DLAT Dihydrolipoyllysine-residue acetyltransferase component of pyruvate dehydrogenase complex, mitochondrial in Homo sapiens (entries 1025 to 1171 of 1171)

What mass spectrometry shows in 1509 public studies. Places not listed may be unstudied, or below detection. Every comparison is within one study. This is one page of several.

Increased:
* differentiation day 4 (96 h) vs proliferating myoblasts (day -1), in immortalized human KM155C25 skeletal muscle satellite cells: 1.4x (n=3)
* severe alcohol-related hepatitis vs healthy liver, in RIPA-soluble protein fraction of human liver tissue: 1.6x (n=11)
* severe alcohol-related hepatitis vs alcohol-related cirrhosis, in RIPA-soluble protein fraction of human liver tissue: 1.9x (n=12)
* LNCaP prostate cancer cells vs benign RWPE-1 cells, both in MEM, in human LNCaP prostate cancer cells vs human RWPE-1 benign prostate epithelial cells: 1.5x (n=3)
* compound T (48 h) vs DMSO, in human LNCaP cells: 1.5x (n=3)
* M1 macrophages vs monocytes, in monocyte-derived myeloid cells from healthy human blood donors vs monocytes from healthy human blood donors: 2.2x (n=3)
* E14 (1 µM, 18 h) vs DMSO, in human MM.1S multiple myeloma cells: 1.9x (n=4)
* radioresistant OE33R vs parental radiosensitive OE33P, in human OE33 oesophageal adenocarcinoma cells: 1.9x (n=4)
* day 8 vs day 0 of neuronal induction, 3D culture, in human ReNcell neural stem cells differentiated into neurons: 1.3x (n=2)
* day 18 vs day 0 of neuronal induction, 3D culture, in human ReNcell neural stem cells differentiated into neurons: 1.6x (n=2)
* retinoic acid in 10% FBS for 6 days vs undifferentiated, in human SH-SY5Y neuroblastoma cells: 1.6x (n=3)
* retinoic acid then retinoic acid plus TPA in 3% FBS for 6 days vs undifferentiated, in human SH-SY5Y neuroblastoma cells: 1.5x (n=3)
* differentiation for 10 days vs undifferentiated, wild type, in human SH-SY5Y neuroblastoma cells: 1.7x (n=3)
* 2 days after wounding vs 1 day after wounding, in full-thickness skin biopsies from leg wounds of healthy older adults: 1.3x (n=14)
* chronic vs acute stimulation at day 6, in in vitro stimulated primary human T cells: 1.6x (n=3)
* chronic vs acute stimulation at day 8, in in vitro stimulated primary human T cells: 1.9x (n=3)
* Sertoli cell only syndrome vs obstructive azoospermia with normal spermatogenesis, in formalin-fixed paraffin-embedded testis biopsies from men with azoospermia: 1.5x (n=9)
* MVA infection (12 h) vs mock-infected (12 h), in PMA-differentiated human THP-1 macrophages: 1.3x (n=2)
* PMA-differentiated M0 macrophages vs undifferentiated THP-1 monocytes, in PMA-differentiated human THP-1 macrophages vs human THP-1 cells: 1.9x (n=3)
* c-Myc overexpression vs immortalized TS cells, in human TIG-3 diploid fibroblasts: 1.5x (n=4)
* CPSF6 knockdown vs non-silencing control, both at 37 °C, in human U-2 OS osteosarcoma cells: 1.6x (n=4)
* CPSF6 knockdown vs non-silencing control, both at 39 °C, in human U-2 OS osteosarcoma cells: 1.9x (n=4)
* TA shRNA knockdown vs wild type (10 days), in human WaGa Merkel cell carcinoma cells: 1.6x (n=3)

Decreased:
* Alzheimer's disease vs age-matched controls, in angular gyrus of human brain, sarkosyl-insoluble fraction: 2.4x (n=44)
* ulcerative colitis affected area vs control, in ascending colon biopsies from pediatric patients: 1.6x (n=30)
* EBV infection (4 days) vs uninfected, in primary B cells isolated from human peripheral blood and cultured: 1.4x (n=3)
* EBV infection (7 days) vs uninfected, in primary B cells isolated from human peripheral blood and cultured: 1.5x (n=3)
* EBV infection (14 days) vs uninfected, in primary B cells isolated from human peripheral blood and cultured: 1.6x (n=3)
* EBV infection (28 days) vs uninfected, in primary B cells isolated from human peripheral blood and cultured: 1.7x (n=3)
* triple-negative breast tumor vs matched adjacent non-tumor tissue, in surgically resected breast tissue from patients with triple-negative breast cancer: 1.6x (n=9)
* BT-549 triple-negative breast cancer cells vs non-tumorigenic MCF-10A cells, in human BT-549 breast cancer cells vs human MCF-10A breast epithelial cells: 3.4x (n=9)
* hESC-macrophage engraftment vs no macrophages, day 3, in engineered cardiac microtissues from human embryonic stem cell-derived cardiomyocytes and fibroblasts: 2x (n=7)
* hESC-macrophage engraftment vs no macrophages, day 14, in engineered cardiac microtissues from human embryonic stem cell-derived cardiomyocytes and fibroblasts: 1.7x (n=9)
* development group (neonates and infants) vs children and adults, in brain microvessels isolated from post-mortem human cortex: 1.7x (n=10)
* day 43 vs day 0 of differentiation, in human cerebral organoids derived from stem cells: 1.4x (n=4)
* day 70 vs day 0 of differentiation, in human cerebral organoids derived from stem cells: 1.4x (n=4)
* Barrett's esophagus vs normal esophagus, in esophageal biopsies from humans: 2.4x (n=5)
* MRPS27 knockout vs wild type, in human HEK293 cells: 1.7x (n=4)
* cysteine-free medium vs complete medium (24 h), in human HEK293T cells: 1.6x (n=4)
* MLN4924 vs DMSO in cysteine-free medium, in human HEK293T cells: 1.8x (n=4)
* HNF4A DNA-binding domain deletion vs wild type, at day 9, in hepatic progenitor cells (day 9 of differentiation) derived from human embryonic stem cells: 1.9x (n=4)
* HNF4A DNA-binding domain deletion vs wild type, at day 16, in immature hepatocytes (day 16 of differentiation) derived from human embryonic stem cells: 2.7x (n=4)
* 50 µM mitragynine (24 h) vs DMSO vehicle, in human HT-29 colorectal adenocarcinoma cells: 1.6x (n=5)
* MYLIP knockdown vs non-targeting control, in lysosomes isolated by Lyso-IP from human K562 CRISPRi cells (total lysosomal extract): 1.5x (n=3)
* diabetic kidney disease vs non-diseased kidney, in formalin-fixed paraffin-embedded kidney explant tissue from humans: 1.9x (n=5)
* day 34 vs day 22 of differentiation, in kidney organoids differentiated from human induced pluripotent stem cells: 1.5x (n=3)
* bicalutamide-resistant vs parental, in human LNCaP prostate cancer cells grown as 3D organoids in matrix: 1.7x (n=4)
* CL1-5 cell line vs CL1-0 cell line, in membrane proteins from human lung adenocarcinoma cell lines: 1.5x (n=3)
* classical Hodgkin lymphoma cells vs germinal centre B cells, in laser-microdissected cells from FFPE lymph node tissue of a patient with composite lymphoma: 2.1x (n=4, technical repeats)
* classical Hodgkin lymphoma cells vs small lymphocytic lymphoma cells, in laser-microdissected cells from FFPE lymph node tissue of a patient with composite lymphoma: 2.1x (n=4, technical repeats)
* TGF-β1 (10 days) vs untreated, in human MCF10A cells: 1.4x (n=2)
* TR-57 (150 nM, 48 h) vs DMSO vehicle, in human MDA-MB-231 triple-negative breast cancer cells: 2.2x (n=11)
* MDA-MB-231 triple-negative breast cancer cells vs non-tumorigenic MCF-10A cells, in human MDA-MB-231 breast cancer cells vs human MCF-10A breast epithelial cells: 1.9x (n=9)
* formalin-fixed paraffin-embedded vs fresh frozen preservation, in WHO grade I meningioma tumour tissue from patients: 1.9x (n=8)
* 100 nM crenolanib vs DMSO control, in extracellular vesicles secreted by human MOLM-14 acute myeloid leukemia cells: 1.9x (n=3)
* 10 nM crenolanib plus 50 nM HPI-1 vs DMSO control, in extracellular vesicles secreted by human MOLM-14 acute myeloid leukemia cells: 1.8x (n=3)
* palbociclib alone (enlarged) vs palbociclib plus Torin1 for 6 days, in human RPE1 cells arrested in G1 with palbociclib: 1.4x (n=3)
* periprosthetic joint infection vs non-infectious arthroplasty failure, in sonicate fluid from arthroplasty components removed at revision surgery from people: 2.1x (n=24)
* reconditioning with whole blood vs decellularized, in tissue-engineered human veins: 1.4x (n=15)
* severe obesity vs non-obese controls, in visceral abdominal adipose tissue of adults: 3.1x (n=16)

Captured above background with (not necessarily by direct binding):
* LncPTEN1 RNA pull-down vs control pull-down, in RNA pull-downs from human A549 lung cancer cell lysates: 9.2x (n=3)
* anti-SND1 pull-down vs IgG, uninfected cells, in co-immunoprecipitations from human A549-ACE2 cells: 6.6x (n=2)
* anti-SND1 pull-down vs IgG, SARS-CoV-2 infected cells, in co-immunoprecipitations from human A549-ACE2 cells: 5.5x (n=2)
* 6psHA pull-down vs biotin alone, in pull-downs with NeutrAvidin beads from lysates of human bone marrow stromal cells: 2.2x (n=5)
* Sid bait pull-down vs resin without bait, untreated cells, in Sid-bait resin pull-downs from human cultured cells: quantified only in untreated, Sid (n=3)
* Sid bait pull-down vs resin without bait, monensin-treated cells, in Sid-bait resin pull-downs from human cultured cells: quantified only in monensin, Sid (n=3)
* x-alk-IAA probe with UV vs DMSO vehicle, in neutravidin pull-downs of clicked probe-labeled proteins from human epithelial cancer cells: quantified only in x-alk-IAA UV (n=4)
* ADAR1 p150 EAA mutant bait vs GFP control bait, no interferon, in tagged-bait pull-downs from human Flp-In T-REx 293 cells: 5x (n=3)
* IQGAP3 promoter region 1 DNA pull-down vs control pull-down, in biotinylated DNA pull-downs from nuclear extracts of human glioblastoma stem cells: quantified only in promoter region 1 (n=2)
* IQGAP3 promoter region 2 DNA pull-down vs control pull-down, in biotinylated DNA pull-downs from nuclear extracts of human glioblastoma stem cells: quantified only in promoter region 2 (n=2)
* anti-HUWE1 pull-down vs IgG control, in parental cells, in immunoprecipitates from human HCT116 cells: 4x (n=3)
* anti-HUWE1 pull-down vs IgG control, in HUWE1-WT cells, in immunoprecipitates from human HCT116 cells: 5.7x (n=3)
* HUWE1 pull-down vs IgG control, parental cells, in immunoprecipitates from parental human HCT116 cells: quantified only in Parental HUWE1 IP (n=3)
* SH-SZT2 pull-down (starved) vs SH-GFP pull-down, in anti-Strep pull-downs from human HEK293 Flp-In T-REx cells inducibly expressing SH-tagged bait: quantified only in SZT2 starved (n=6)
* MTS-APEX2 labelling pull-down vs negative control, in streptavidin pull-downs of biotin-labelled proteins from human HEK293 cells expressing mitochondrial matrix-targeted APEX2: 14x (n=3)
* full-length MAGOH pull-down vs anti-FLAG control, in anti-FLAG pull-downs from human HEK-293 cells: quantified only in MAGOH full length (n=3)
* anti-SSBP1 antibody vs control IgG, in antibody-guided proximity-labeling pull-downs from human HEK293T cells: 12x (n=3)
* anti-TOMM20 antibody vs control IgG, in antibody-guided proximity-labeling pull-downs from human HEK293T cells: 4.7x (n=3)
* ASH2L IP vs IgG control IP, in endogenous immunoprecipitations from human HEK293T cells: quantified only in ASH2L IP (n=3)
* SETD1A IP vs IgG control IP, in endogenous immunoprecipitations from human HEK293T cells: quantified only in SETD1A IP (n=3)
* HA-NS1 (F103/M106, G184) pull-down vs untransfected control, in anti-HA pull-downs from human HEK293T cells: 2.5x (n=4)
* full-length HA-NS1 (PR8, S103/I106, G184) pull-down vs untransfected control, in anti-HA pull-downs from human HEK293T cells: 2.2x (n=4)
* with hydroxylamine vs without hydroxylamine, in acyl-biotin exchange pull-downs from human HEK293T cells: 15x (n=2)
* anti-GFP vs anti-IgG pull-down, cells expressing GFP, in immunoprecipitates from human HEK293T cells: quantified only in anti-GFP, GFP (n=3)
* SDHAF2-FLAG pull-down at low doxycycline vs uninduced, in anti-FLAG pull-downs from human HEK293T SDHAF2 knockout cells expressing doxycycline-inducible SDHAF2-FLAG: 2.8x (n=3)
* SunTag-tagged PFN1 C71G vs untagged PFN1 C71G, in streptavidin pull-downs from methanol-fixed human HEK293T cells expressing profilin 1 variants, labelled in trans with antibody-APEX2: 3.4x (n=3)
* SunTag-tagged PFN1 M114T vs untagged PFN1 M114T, in streptavidin pull-downs from methanol-fixed human HEK293T cells expressing profilin 1 variants, labelled in trans with antibody-APEX2: 2.2x (n=3)
* BBS6-GFP pull-down vs GFP alone, in anti-GFP pull-downs from human HEK293T cells transfected with GFP constructs: quantified only in BBS6 bait (n=4)
* anti-USP15 IP vs IgG IP, both after mitomycin C, in immunoprecipitates from human Kasumi-1 acute myeloid leukemia cells: 14x (n=4)
* AATF pull-down vs normal IgG control, in anti-AATF immunoprecipitates from human KMS-27 multiple myeloma cells vs anti-IgG immunoprecipitates from human KMS-27 multiple myeloma cells: quantified only in AATF IP (n=4)
* anti-USP15 IP vs IgG IP, both after mitomycin C, in immunoprecipitates from human MV4-11 acute myeloid leukemia cells: 26x (n=3)
* FLAG-CT45 pull-down vs FLAG alone, in anti-FLAG pull-downs from human OVCAR5 cells: quantified only in FLAG-CT45 (n=3)
* anti-CDK8 pull-down vs control IgG, in immunoprecipitates from human TEX cells: quantified only in CDK8 DMSO (n=3)
* poly(A:U) vs poly(U), in nucleic acid affinity pull-downs from lysates of human THP-1 cells: quantified only in poly(A:U) (n=4)
* NS4B BioID vs negative control, in BioID proximity-labelled proteins from human T-REx HEK293 cells: 6.2x (n=4)
* G3BP1-APEX vs NES-APEX pull-down, both with DMSO and arsenate stress, in streptavidin pull-downs of APEX-biotinylated proteins from tetracycline-induced human U2OS cells under sodium arsenate stress: 3.6x (n=3)
* G3BP1-APEX vs NES-APEX pull-down, both with QUMA-1 and arsenate stress, in streptavidin pull-downs of APEX-biotinylated proteins from tetracycline-induced human U2OS cells under sodium arsenate stress: 2.8x (n=4)

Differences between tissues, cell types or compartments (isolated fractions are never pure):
* embryonal carcinoma cells vs foreskin fibroblasts, in Homo sapiens: 2.2x lower (n=3)
* primary adipocytes vs stromal vascular fraction, in Homo sapiens: 2.2x higher (n=7)
* density fraction 7 (mitochondria-enriched EVs) vs fraction 4 (endo-lysosomal-enriched EVs), in extracellular vesicles isolated by density gradient from postmortem brain tissue of individuals with Alzheimer's disease: 9x higher (n=8)
* density fraction 8 vs fraction 1, in extracellular vesicles isolated by density gradient from postmortem brain tissue of individuals with Alzheimer's disease: 13x higher (n=5)
* immune-enriched vs tumor-enriched cellular neighborhood, in archival FFPE triple-negative breast cancer tissue, laser-microdissected cellular neighborhoods: 1.9x lower (n=4)
* membrane/organelle fraction vs cytosol, resting cells, in Homo sapiens CD4+ T cells: 3.2x higher (n=3)
* isolated cerebral vessels vs bulk cortical tissue, in cortical brain tissue of healthy adult humans: 1.6x lower (n=4)
* nucleus vs cytoplasm in mock-infected cells, in Homo sapiens cultured cells: 2.1x lower (n=4)
* cultured fibroblasts vs cultured keratinocytes, in Homo sapiens: 2.3x lower (n=5)
* FOXJ1-positive vs FOXJ1-negative epithelium, in laser-microdissected epithelial cells from human fallopian tube lesions and high-grade serous carcinoma: 1.8x higher (n=25)
* fibroblastic foci vs IPF alveoli, in laser-capture microdissected formalin-fixed lung tissue from humans: 1.6x lower (n=12)
* fibroblasts vs iPSCs, in Homo sapiens: 1.3x lower (n=3)
* nuclear vs cytoplasmic fraction, mock-infected, in Homo sapiens foreskin fibroblasts: 3.8x lower (n=3)
* microsomes vs cell lysate, in human HEK293T cells expressing cleavable epitope-tagged REEP5: 2x lower (n=3)
* microsomes vs cell lysate, in human HEK293T cells expressing cleavable epitope-tagged SEC61b: 2.3x lower (n=3)
* hepatic stellate cells vs hepatocytes, in Homo sapiens: 3x lower (n=3)
* HepG2 cells vs PH5CH hepatocytes, in Homo sapiens: 3x higher (n=3)
* HLE cells vs PH5CH hepatocytes, in Homo sapiens: 2.8x higher (n=3)
* Huh-7 Lunet hepatoma cells vs HEK293 cells, in Homo sapiens: 1.6x higher (n=4)
* neurites vs somata, wild-type ZNF804A, in Homo sapiens iPSC-derived cortical neurons: 1.7x lower (n=5)
* KURAMOCHI vs NIHOVCAR3 cells, in Homo sapiens: 2.4x higher (n=6)
* KURAMOCHI vs CAOV3 cells, in Homo sapiens: 2.3x higher (n=6)
* liver sinusoidal endothelial cells vs hepatocytes, in Homo sapiens: 3.6x lower (n=3)
* MoVes vs small EVs, in extracellular vesicles from human MDA-MB-231 breast cancer cells: 35x higher (n=3)
* monocytes vs CD8+ T cells, in Homo sapiens: 2.1x lower (n=4)
* hSYN1::dTomato+ neurons vs SOX2::EGFP+ progenitors at day 90, in Homo sapiens: 1.3x higher (n=3)
* hSYN1::dTomato+ neurons vs SOX2::EGFP+ progenitors at day 120, in Homo sapiens: 1.4x higher (n=3)
* islets vs exocrine tissue, non-pregnant, in Homo sapiens: 1.5x higher (n=6)
* stroma vs tumor epithelium, in Homo sapiens: 2.3x lower (n=15)
* RKO cells vs iPSCs, in Homo sapiens: 1.6x lower (n=3)
* SCC-25 cells vs HSC-6 cells, in Homo sapiens: 1.5x higher (n=3)
* skull vs pelvis, in Homo sapiens: 1.6x higher (n=15)
* subacromial bursa vs supraspinatus tendon, in Homo sapiens: 1.8x higher (n=7)
* small extracellular vesicles vs cell lysate, in human SW480 colorectal cancer cells: quantified only in SW480 lysate (n=3)
* small membrane-bound remnants vs cell lysate, in human SW620 colorectal cancer cells: quantified only in SW620 lysate (n=3)
* extracellular vesicles vs whole cell lysate, in Homo sapiens trophectoderm stem cells: 4.1x lower (n=6)
* whole adipose tissue vs stromal vascular fraction, in Homo sapiens: 1.6x higher (n=7)
* white matter vs cortex in control brain, in laser-microdissected formalin-fixed post-mortem human brain tissue: 2.3x lower (n=3)

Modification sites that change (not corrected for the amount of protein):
* K362 acetylation (P10515): KANSL2 knockout vs wild type, in human JJN3 multiple myeloma cells: 3x lower (n=4)
* K368 acetylation (P10515): KANSL2 knockout vs wild type, in human JJN3 multiple myeloma cells: 2.4x lower (n=4)
* K376 acetylation (P10515): KANSL2 knockout vs wild type, in human JJN3 multiple myeloma cells: 2.5x lower (n=4)
* K547 acetylation (P10515): KANSL2 knockout vs wild type, in human JJN3 multiple myeloma cells: 1.6x lower (n=4)
* S100 phosphorylation (P10515): DYRK1A(WT)-SFB overexpression vs parental, in human RPE-1 retinal pigment epithelial cells: 1.9x higher (n=4)
* S100 phosphorylation (P10515): kinase-dead DYRK1A(K188R)-SFB vs wild-type DYRK1A-SFB overexpression, in human RPE-1 retinal pigment epithelial cells: 1.9x lower (n=4)
* S358 phosphorylation (P10515): 30 min anti-IgM stimulation vs unstimulated, both with DMSO solvent, in human BL-2 Burkitt lymphoma cells: 1.4x lower (n=2)
* S358 phosphorylation (P10515): vvDD-IL2 vaccinia virus infection vs mock, in human PANC-1 pancreatic carcinoma cells: 1.3x lower (n=4)
* S358 phosphorylation (P10515): copanlisib (24 h) vs vehicle control (24 h), in human pancreatic ductal adenocarcinoma cells: 2.2x higher (n=3)
* S358 phosphorylation (P10515): copanlisib plus subasumstat (24 h) vs vehicle control (24 h), in human pancreatic ductal adenocarcinoma cells: 2.1x higher (n=3)
* S98 phosphorylation (P10515): 10% serum (10 min) vs untreated, in human DLD-1 cells: 42x lower (n=4)
* S98 phosphorylation (P10515): 10% serum (10 min) vs untreated, in human MIA PaCa-2 cells: 6.8x higher (n=4)